# xylA (Xylose isomerase) in Bacillus subtilis

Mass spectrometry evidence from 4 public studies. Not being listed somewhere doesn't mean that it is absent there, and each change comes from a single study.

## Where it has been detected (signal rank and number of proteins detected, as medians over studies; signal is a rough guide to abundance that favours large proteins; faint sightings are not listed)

- cultured cells | no. 640 of 1700 (3 studies, 43 to 770)
- pellicle biofilm | no. 1300 of 2500 (1 study)

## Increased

- Bacillus subtilis cultures grown in LB medium at 37 °C | 15 min at 54 °C vs before heat shock, wild type | 3.9× (n=3)
- Bacillus subtilis cultures grown in LB medium at 37 °C | 30 min at 54 °C vs before heat shock, wild type | 5.6× (n=3)
- Bacillus subtilis cultures grown in LB medium at 37 °C | 60 min at 54 °C vs before heat shock, wild type | 3.7× (n=3)
- Bacillus subtilis cultures grown in LB medium at 37 °C | 30 min at 54 °C vs before heat shock, ymcA deletion | 8.6× (n=3)
- Bacillus subtilis cultures grown in LB medium at 37 °C | 60 min at 54 °C vs before heat shock, ymcA deletion | 7.3× (n=3)
- pellicle biofilm of Bacillus subtilis NCIB 3610 | 20 h vs 8 h of biofilm growth | 17× (n=3)
- pellicle biofilm of Bacillus subtilis NCIB 3610 | 32 h vs 8 h of biofilm growth | 40× (n=3)

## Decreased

- Bacillus subtilis 168 cells grown in LB | ymcA deletion vs wild type, late exponential phase | 1.9× (n=4)
- Bacillus subtilis 168 cells grown in LB | ymcA deletion vs (p)ppGpp0 parent, late exponential phase | 2.3× (n=4)